secD (Protein translocase subunit SecD), Acinetobacter baumannii

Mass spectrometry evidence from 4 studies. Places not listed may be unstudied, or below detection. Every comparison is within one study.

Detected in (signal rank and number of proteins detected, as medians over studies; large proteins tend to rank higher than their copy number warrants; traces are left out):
- cultured cells; rank 680 of 2000 (2 studies, 330 to 1000)

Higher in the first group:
- lyophilized vs flash-frozen cell pellets before bead-beating, in cultured Acinetobacter baumannii multi-drug resistant environmental strain AB472 cells grown in LB broth: 11-fold (n=5)

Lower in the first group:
- surA skp degP triple knockout vs wild type, in whole-cell lysates of Acinetobacter baumannii AB5075 grown in LB: 1.8-fold (n=3)

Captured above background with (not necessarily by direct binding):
- 1x MIC photoaffinity probe with UV vs DMSO control without probe, in Acinetobacter baumannii ATCC 17978 cultures, streptavidin pull-downs after photoaffinity labelling: 9-fold (n=4)
- 1x MIC photoaffinity probe with UV vs the same probe without UV, in Acinetobacter baumannii ATCC 17978 cultures, streptavidin pull-downs after photoaffinity labelling: 5.5-fold (n=4)